# Bos taurus NSMAF (Neutral sphingomyelinase activation associated factor)

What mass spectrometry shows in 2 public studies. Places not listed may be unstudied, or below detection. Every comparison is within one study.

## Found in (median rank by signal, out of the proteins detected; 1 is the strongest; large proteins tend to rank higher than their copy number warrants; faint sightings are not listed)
MDBK cells [no. 1100 of 3100 (1 study)]
MDBK cells (Bos taurus with Caprine alphaherpesvirus 1) [no. 1100 of 3100 (1 study)]
granulosa cells [no. 2000 of 4100 (1 study)]